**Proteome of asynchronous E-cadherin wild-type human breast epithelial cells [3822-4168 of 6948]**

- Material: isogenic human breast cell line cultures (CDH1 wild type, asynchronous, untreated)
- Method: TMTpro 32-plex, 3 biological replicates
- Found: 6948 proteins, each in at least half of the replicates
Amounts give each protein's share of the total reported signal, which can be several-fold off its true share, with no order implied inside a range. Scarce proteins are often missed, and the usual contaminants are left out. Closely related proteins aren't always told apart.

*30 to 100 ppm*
Alanine--tRNA ligase, mitochondrial (AARS2); ATP-binding cassette sub-family C member 10 (ABCC10); Lysophosphatidylserine lipase ABHD12 (ABHD12); BRISC complex subunit Abraxas 2 (ABRAXAS2); Activator of basal transcription 1 (ABT1); Acyl-CoA dehydrogenase family member 11 (ACAD11); Acyl-CoA-binding domain-containing protein 5 (ACBD5); Actin-related protein 6 (ACTR6); Disintegrin and metalloproteinase domain-containing protein 10 (ADAM10); Beta-adducin (ADD2); Proteasomal ubiquitin receptor ADRM1 (ADRM1); AF4/FMR2 family member 1 (AFF1); GTP:AMP phosphotransferase AK3, mitochondrial (AK3); A-kinase anchor protein 17A (AKAP17A); Delta-1-pyrroline-5-carboxylate dehydrogenase, mitochondrial (ALDH4A1); Angiomotin-like protein 1 (AMOTL1); Ankyrin-2 (ANK2); Ankyrin repeat and IBR domain-containing protein 1 (ANKIB1); Ankyrin repeat domain-containing protein 40 (ANKRD40); Ankyrin repeat and SAM domain-containing protein 1A (ANKS1A); Amyloid beta precursor like protein 2 (APLP2); Amyloid-beta precursor protein (APP).
Rho guanine nucleotide exchange factor 11 (ARHGEF11); E3 ubiquitin-protein ligase ARIH1 (ARIH1); E3 ubiquitin-protein ligase ARIH2 (ARIH2); LisH domain-containing protein ARMC9 (ARMC9); Armadillo-like helical domain-containing protein 3 (ARMH3); Aryl hydrocarbon receptor nuclear translocator (ARNT); ATPase family AAA domain-containing protein 2B (ATAD2B); Autophagy protein 5 (ATG5); Sodium/potassium-transporting ATPase subunit beta-1 (ATP1B1); Probable phospholipid-transporting ATPase IIA (ATP9A); 2-oxoisovalerate dehydrogenase subunit alpha, mitochondrial (BCKDHA); Bcl-2-like protein 12 (BCL2L12); Fanconi anemia group J protein (BRIP1); UPF0235 protein C15orf40 (C15orf40); C2 domain-containing protein 5 (C2CD5); Soluble calcium-activated nucleotidase 1 (CANT1); Carbonyl reductase [NADPH] 3 (CBR3); Vacuolar fusion protein CCZ1 homolog B (CCZ1B); Cell division cycle protein 20 homolog (CDC20); Cyclin-dependent kinase 4 (CDK4); Cyclin-dependent kinase 6 (CDK6); CUGBP Elav-like family member 1 (CELF1).
Centrosomal protein of 44 kDa (CEP44); Cyclic GMP-AMP synthase (CGAS); Mitochondrial intermembrane space import and assembly protein 40 (CHCHD4); Chromodomain-helicase-DNA-binding protein 7 (CHD7); Protein Churchill (CHURC1); Cytosolic iron-sulfur assembly component 2B (CIAO2B); Protein CLEC16A (CLEC16A); Clusterin-associated protein 1 (CLUAP1); Protein canopy homolog 2 (CNPY2); Conserved oligomeric Golgi complex subunit 5 (COG5); Procollagen galactosyltransferase 1 (COLGALT1); Ubiquinone biosynthesis O-methyltransferase, mitochondrial (COQ3); Cytokine receptor-like factor 3 (CRLF3); Cleavage stimulation factor subunit 1 (CSTF1); Copper homeostasis protein cutC homolog (CUTC); Cytochrome b5 (CYB5A); Lipoamide acyltransferase component of branched-chain alpha-keto acid dehydrogenase complex, mitochondrial (DBT); DDB1- and CUL4-associated factor 6 (DCAF6); Diacylglycerol kinase zeta (DGKZ); Dehydrogenase/reductase SDR family member 7B (DHRS7B); DIS3-like exonuclease 1 (DIS3L); DIS3-like exonuclease 2 (DIS3L2).
Mitochondrial import inner membrane translocase subunit TIM14 (DNAJC19); Diphthine--ammonia ligase (DPH6); Desmocollin-2 (DSC2); Kinetochore-associated protein DSN1 homolog (DSN1); tRNA-dihydrouridine(16/17) synthase [NAD(P)(+)]-like (DUS1L); Enoyl-CoA hydratase domain-containing protein 3, mitochondrial (ECHDC3); Probable RNA-binding protein EIF1AD (EIF1AD); Eukaryotic translation initiation factor 4E type 2 (EIF4E2); Eukaryotic translation initiation factor 4H (EIF4H); Cytosolic endo-beta-N-acetylglucosaminidase (ENGASE); Band 4.1-like protein 5 (EPB41L5); DNA repair endonuclease XPF (ERCC4); Erlin-2 (ERLIN2); Persulfide dioxygenase ETHE1, mitochondrial (ETHE1); Histone-lysine N-methyltransferase EZH2 (EZH2); Serine protease FAM111A (FAM111A); Protein FAM118B (FAM118B); Protein FAM50A (FAM50A); F-box only protein 2 (FBXO2); F-box only protein 28 (FBXO28); FYVE, RhoGEF and PH domain-containing protein 1 (FGD1); Peptidyl-prolyl cis-trans isomerase FKBP9 (FKBP9).
Folliculin (FLCN); Ketosamine-3-kinase (FN3KRP); Protein FRG1 (FRG1); Frizzled-6 (FZD6); Gamma-aminobutyric acid receptor-associated protein-like 2 (GABARAPL2); Galactokinase (GALK1); H/ACA ribonucleoprotein complex subunit 1 (GAR1); GAS2-like protein 3 (GAS2L3); Guanylate-binding protein 2 (GBP2); DNA replication complex GINS protein PSF2 (GINS2); DNA replication complex GINS protein SLD5 (GINS4); ARF GTPase-activating protein GIT2 (GIT2); Glycine dehydrogenase (decarboxylating), mitochondrial (GLDC); Glutaredoxin-related protein 5, mitochondrial (GLRX5); Ganglioside GM2 activator (GM2A); Golgi phosphoprotein 3 (GOLPH3); Glycerol-3-phosphate acyltransferase 1, mitochondrial (GPAM); Protein Aster-A (GRAMD1A); Growth factor receptor-bound protein 2 (GRB2); Maleylacetoacetate isomerase (GSTZ1); General transcription factor 3C polypeptide 2 (GTF3C2); Histone H1.1 (H1-1).
Histone H1.10 (H1-10); HCLS1-associated protein X-1 (HAX1); Histone deacetylase 3 (HDAC3); 3-hydroxyisobutyryl-CoA hydrolase, mitochondrial (HIBCH); Hypoxia-inducible factor 1-alpha inhibitor (HIF1AN); HLA class I histocompatibility antigen, C alpha chain (HLA-C); Homer protein homolog 3 (HOMER3); Protein Hook homolog 3 (HOOK3); BLOC-2 complex member HPS5 (HPS5); Heat shock factor protein 1 (HSF1); Interferon-induced protein with tetratricopeptide repeats 3 (IFIT3); Inositol polyphosphate-4-phosphatase type I A (INPP4A); Integrator complex subunit 15 (INTS15); Integrin beta-6 (ITGB6); Tyrosine-protein kinase JAK1 (JAK1); BTB/POZ domain-containing protein KCTD15 (KCTD15); Lysine-specific demethylase 5A (KDM5A); Uncharacterized protein KIAA1143 (KIAA1143); L-2-hydroxyglutarate dehydrogenase, mitochondrial (L2HGDH); Delta(14)-sterol reductase LBR (LBR); Lysocardiolipin acyltransferase 1 (LCLAT1); RNA polymerase-associated protein LEO1 (LEO1).
DNA ligase 4 (LIG4); LIM domain kinase 2 (LIMK2); VIP36-like protein (LMAN2L); Lysophosphatidylcholine acyltransferase 2 (LPCAT2); Lysophospholipid acyltransferase LPCAT4 (LPCAT4); Leucine-rich repeat-containing protein 40 (LRRC40); U6 snRNA-associated Sm-like protein LSm1 (LSM1); Protein LSM12 (LSM12); Lipolysis-stimulated lipoprotein receptor (LSR); Acyl-protein thioesterase 2 (LYPLA2); Lysophospholipase-like protein 1 (LYPLAL1); LYR motif-containing protein 4 (LYRM4); Protein mago nashi homolog 2 (MAGOHB); Protein MAK16 homolog (MAK16); Mitogen-activated protein kinase kinase kinase kinase 3 (MAP4K3); Serine/threonine-protein kinase MARK2 (MARK2); Microspherule protein 1 (MCRS1); Chromatin modification-related protein MEAF6 (MEAF6); Mediator of RNA polymerase II transcription subunit 10 (MED10); Mediator of RNA polymerase II transcription subunit 13 (MED13); Mediator of RNA polymerase II transcription subunit 15 (MED15); Mediator of RNA polymerase II transcription subunit 6 (MED6).
Mediator of RNA polymerase II transcription subunit 8 (MED8); Ribosome assembly protein METTL17, mitochondrial (METTL17); Uroporphyrinogen-III synthase (Mgu); [F-actin]-monooxygenase MICAL2 (MICAL2); Ubiquitin carboxyl-terminal hydrolase MINDY-1 (MINDY1); Multiple inositol polyphosphate phosphatase 1 (MINPP1); Protein MIS12 homolog (MIS12); Methylmalonic aciduria type A protein, mitochondrial (MMAA); Vacuolar fusion protein MON1 homolog B (MON1B); Mortality factor 4-like protein 1 (MORF4L1); rRNA methyltransferase 2, mitochondrial (MRM2); Large ribosomal subunit protein mL66 (MRPS18A); Mitochondrial amidoxime-reducing component 1 (MTARC1); Phosphatidylinositol-3,5-bisphosphate 3-phosphatase MTMR2 (MTMR2); Myeloid differentiation primary response protein MyD88 (MYD88); SH2/SH3 adapter protein NCK1 (NCK1); Neuronal calcium sensor 1 (NCS1); Acyl carrier protein, mitochondrial (NDUFAB1); NADH dehydrogenase [ubiquinone] 1 alpha subcomplex assembly factor 3 (NDUFAF3); NADH dehydrogenase [ubiquinone] 1 beta subcomplex subunit 7 (NDUFB7); NADH dehydrogenase [ubiquinone] 1 beta subcomplex subunit 9 (NDUFB9); Ubiquitin-like protein NEDD8 (NEDD8).
Merlin (NF2); Transcriptional repressor NF-X1 (NFX1); NIF3-like protein 1 (NIF3L1); BOS complex subunit NOMO2 (NOMO2); Protein NPAT (NPAT); Nuclear speckle splicing regulatory protein 1 (NSRP1); Cytosolic Fe-S cluster assembly factor NUBP2 (NUBP2); Acyl-coenzyme A diphosphatase NUDT19 (NUDT19); Diphosphoinositol polyphosphate phosphohydrolase NUDT4B (NUDT4B); Protein numb homolog (NUMB); Nucleoporin p58/p45 (NUP58); Centriole and centriolar satellite protein OFD1 (OFD1); Origin recognition complex subunit 1 (ORC1); Origin recognition complex subunit 2 (ORC2); Origin recognition complex subunit 5 (ORC5); Oxysterol-binding protein-related protein 5 (OSBPL5); Ubiquitin thioesterase otulin (OTULIN); Mitochondrial import inner membrane translocase subunit TIM16 (PAM16); Poly(rC)-binding protein 3 (PCBP3); Programmed cell death protein 10 (PDCD10); PDZ and LIM domain protein 2 (PDLIM2); Plasmanylethanolamine desaturase 1 (PEDS1).
Protein pelota homolog (PELO); Peroxisomal membrane protein 11B (PEX11B); Peroxisomal ATPase PEX6 (PEX6); Prefoldin subunit 1 (PFDN1); Geranylgeranyl transferase type-1 subunit beta (PGGT1B); Membrane-associated progesterone receptor component 2 (PGRMC2); Lysine-specific demethylase PHF2 (PHF2); Pleckstrin homology-like domain family B member 1 (PHLDB1); Progesterone-induced-blocking factor 1 (PIBF1); PTB-containing, cubilin and LRP1-interacting protein (PID1); Phosphatidylinositol 4,5-bisphosphate 3-kinase catalytic subunit beta isoform (PIK3CB); Phosphatidylinositol 5-phosphate 4-kinase type-2 beta (PIP4K2B); PITH domain-containing protein 1 (PITHD1); Serine/threonine-protein kinase N1 (PKN1); Arginine/serine-rich protein PNISR (PNISR); Pogo transposable element with KRAB domain (POGK); Peptidyl-prolyl cis-trans isomerase E (PPIE); Protein phosphatase 1 regulatory subunit 12C (PPP1R12C); Serine/threonine-protein phosphatase 2A 56 kDa regulatory subunit alpha isoform (PPP2R5A); Serine/threonine-protein phosphatase 2A 56 kDa regulatory subunit gamma isoform (PPP2R5C); DNA primase large subunit (PRIM2); 5'-AMP-activated protein kinase subunit gamma-1 (PRKAG1).
5'-AMP-activated protein kinase subunit gamma-2 (PRKAG2); Serine/threonine-protein kinase D3 (PRKD3); Endothelial protein C receptor (PROCR); Pre-mRNA-processing factor 39 (PRPF39); Peroxiredoxin-like 2A (PRXL2A); Presenilin-1 (PSEN1); Pentatricopeptide repeat-containing protein 1, mitochondrial (PTCD1); Prostaglandin F2 receptor negative regulator (PTGFRN); Glycogen phosphorylase, muscle form (PYGM); Queuine tRNA-ribosyltransferase accessory subunit 2 (QTRT2); Ras-related protein Rab-1B (RAB1B); Ras-related protein Rab-34 (RAB34); Ras-related protein Rab-5B (RAB5B); E3 ubiquitin-protein ligase RAD18 (RAD18); Probable arginine--tRNA ligase, mitochondrial (RARS2); Retinoblastoma-binding protein 5 (RBBP5); DNA endonuclease RBBP8 (RBBP8); Serine hydrolase RBBP9 (RBBP9); Putative RNA-binding protein 15B (RBM15B); Probable RNA-binding protein 18 (RBM18); Probable RNA-binding protein 23 (RBM23); RNA-binding protein 5 (RBM5).
RNA-binding motif, single-stranded-interacting protein 1 (RBMS1); RCC1-like G exchanging factor-like protein (RCC1L); Transcription factor p65 (RELA); Regulatory factor X-associated protein (RFXAP); Serine/threonine-protein kinase RIO1 (RIOK1); Ribosomal oxygenase 1 (RIOX1); Receptor-interacting serine/threonine-protein kinase 2 (RIPK2); Protein XRP2 (RP2); Replication protein A 32 kDa subunit (RPA2); Replication protein A 14 kDa subunit (RPA3); Ribosome production factor 2 homolog (RPF2); Large ribosomal subunit protein eL34 (RPL34); Ribonuclease P protein subunit p30 (RPP30); Ribonuclease P protein subunit p38 (RPP38); Small ribosomal subunit protein eS21 (RPS21); RNA polymerase I-specific transcription initiation factor RRN3 (RRN3); U3 small nucleolar RNA-interacting protein 2 (RRP9); Lysine-specific demethylase 9 (RSBN1); Small COPII coat GTPase SAR1B (SAR1B); SAM and SH3 domain-containing protein 1 (SASH1); Succinate dehydrogenase cytochrome b560 subunit, mitochondrial (SDHC); Vesicle-trafficking protein SEC22b (SEC22B).
Sentrin-specific protease 6 (SENP6); SEC14 domain and spectrin repeat-containing protein 1 (SESTD1); Splicing factor 3B subunit 5 (SF3B5); Shugoshin 2 (SGO2); Nucleotide exchange factor SIL1 (SIL1); NAD-dependent protein deacylase sirtuin-5, mitochondrial (SIRT5); SKA complex subunit 1 (SKA1); Adenosine 3'-phospho 5'-phosphosulfate transporter 1 (SLC35B2); Sodium- and chloride-dependent creatine transporter 1 (SLC6A8); Small acidic protein (SMAP); Stromal membrane-associated protein 1 (SMAP1); Stromal membrane-associated protein 2 (SMAP2); SWI/SNF-related matrix-associated actin-dependent regulator of chromatin subfamily D member 1 (SMARCD1); Telomerase-binding protein EST1A (SMG6); E3 ubiquitin-protein ligase SMURF2 (SMURF2); Ankyrin repeat domain-containing protein SOWAHC (SOWAHC); Transcription factor Sp3 (SP3); Signal peptidase complex subunit 3 (SPCS3); Protein Spindly (SPDL1); Protein spire homolog 1 (SPIRE1); Signal recognition particle 19 kDa protein (SRP19); Sulfiredoxin-1 (SRXN1).
STING ER exit protein (STEEP1); Spermatid perinuclear RNA-binding protein (STRBP); Syntaxin-16 (STX16); Syntaxin-8 (STX8); Inactive C-alpha-formylglycine-generating enzyme 2 (SUMF2); Polycomb protein SUZ12 (SUZ12); Synaptopodin (SYNPO); E3 ubiquitin-protein ligase synoviolin (SYVN1); Transmembrane anterior posterior transformation protein 1 homolog (TAPT1); TAR DNA-binding protein 43 (TARDBP); TBC1 domain family member 1 (TBC1D1); TBC1 domain family member 10B (TBC1D10B); TBC1 domain family member 13 (TBC1D13); TBC1 domain family member 2B (TBC1D2B); Tubulin-specific chaperone C (TBCC); Ribosome quality control complex subunit TCF25 (TCF25); V-type proton ATPase 116 kDa subunit a 3 (TCIRG1); Terminal nucleotidyltransferase 4B (TENT4B); Testis-expressed protein 264 (TEX264); Acyl-coenzyme A thioesterase THEM4 (THEM4); Threonine synthase-like 1 (THNSL1); Thiamine-triphosphatase (THTPA).
Transmembrane 9 superfamily member 3 (TM9SF3); Translation machinery-associated protein 7 (TMA7); Transmembrane emp24 domain-containing protein 2 (TMED2); Protein TMED8 (TMED8); Protein O-mannosyl-transferase TMTC3 (TMTC3); Toll-interacting protein (TOLLIP); Target of Myb1 membrane trafficking protein (TOM1); Torsin-1B (TOR1B); Transformer-2 protein homolog alpha (TRA2A); Trafficking protein particle complex subunit 5 (TRAPPC5); Trafficking protein particle complex subunit 6B (TRAPPC6B); Trafficking protein particle complex subunit 9 (TRAPPC9); Transcription intermediary factor 1-alpha (TRIM24); Multifunctional methyltransferase subunit TRM112-like protein (TRMT112); Thioredoxin-like protein 4A (TXNL4A); Peroxisomal leader peptide-processing protease (TYSND1); Ubiquitin-conjugating enzyme E2 C (UBE2C); Uridine-cytidine kinase 2 (UCK2); Uracil-DNA glycosylase (UNG); Cytochrome b-c1 complex subunit 9 (UQCR10); Unconventional prefoldin RPB5 interactor 1 (URI1); Ubiquitin carboxyl-terminal hydrolase 40 (USP40).
Spermatogenesis-defective protein 39 homolog (VIPAS39); Vacuolar protein-sorting-associated protein 25 (VPS25); WD repeat-containing protein 18 (WDR18); GATOR2 complex protein WDR59 (WDR59); WAS/WASL-interacting protein family member 2 (WIPF2); Bifunctional 3'-5' exonuclease/ATP-dependent helicase WRN (WRN); NEDD4-like E3 ubiquitin-protein ligase WWP2 (WWP2); Xyloside xylosyltransferase 1 (XXYLT1); YTH domain-containing family protein 2 (YTHDF2); YY1-associated protein 1 (YY1AP1); Zinc finger BED domain-containing protein 6 (ZBED6); Zinc finger and BTB domain-containing protein 1 (ZBTB1); Transcriptional regulator Kaiso (ZBTB33); Palmitoyltransferase ZDHHC5 (ZDHHC5); AN1-type zinc finger protein 6 (ZFAND6); Zinc fingers and homeoboxes protein 3 (ZHX3); Zinc finger protein 687 (ZNF687).